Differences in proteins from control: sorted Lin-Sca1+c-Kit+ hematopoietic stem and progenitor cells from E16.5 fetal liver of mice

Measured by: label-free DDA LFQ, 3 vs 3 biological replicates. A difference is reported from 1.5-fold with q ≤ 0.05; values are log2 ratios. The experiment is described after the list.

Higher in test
- Isg15; +4.1, 3/3 agree
- H2-D1; +3.8, 3/3 agree
- Oas1a; +3.8, 3/3 agree
- Rnf213; +3.5, 3/3 agree
- H2-K1; +3.4, 3/3 agree
- Akr1b7; +2.7, 3/3 agree
- Upf1; +2.4, 3/3 agree
- Nme2; +2.3, 3/3 agree
- Gspt1; +2.2, 3/3 agree
- Cad; +1.5, 3/3 agree
- Rpl21; +1.4, 3/3 agree

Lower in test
- Hpcal1; -3.6, 3/3 agree
- Serpinh1; -3.5, 3/3 agree
- Kif4; -3.1, 3/3 agree
- Ctsd; -3.1, 3/3 agree
- Gga1; -3.0, 3/3 agree
- Ehd3; -3.0, 3/3 agree
- Ctsb; -2.9, 3/3 agree
- Hba; -2.8, 3/3 agree
- Hbb-y; -2.7, 3/3 agree
- Gstm7; -2.6, 3/3 agree
- Slk; -2.6, 2/2 agree
- Hbz; -2.4, 3/3 agree
- Anxa5; -2.2, 3/3 agree
- Ckb; -2.2, 3/3 agree
- Hbb-b1; -2.2, 3/3 agree
- Crlf3; -2.1, 2/2 agree
- Ftl1; -1.5, 3/3 agree

The comparison: Becn1 knockout vs wild type, E16.5. Hematopoietic stem and progenitor cells (Lin-Sca1+c-Kit+) were sorted at embryonic day 16.5 from two kinds of fetal liver: livers of embryos lacking Beclin 1 in the blood system (floxed Becn1 crossed to Vav-iCre), and wild-type livers. Beclin 1 is a key autophagy protein. The study reports that it also restrains STAT3 signalling and expression of the interferon-stimulated modifier ISG15 in fetal blood progenitors.

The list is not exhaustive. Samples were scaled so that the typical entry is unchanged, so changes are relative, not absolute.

ISG15, Oas1a, Rnf213 and the MHC class I chains H2-D1 and H2-K1 are all induced by interferon, so the proteins most strongly raised in the knockout form a clear interferon response. The lysosomal cathepsins B and D are lower. Several hemoglobin chains and ferritin light chain are also lower, which probably reflects less carryover of erythroid cells into the sorted population rather than a change inside the progenitors.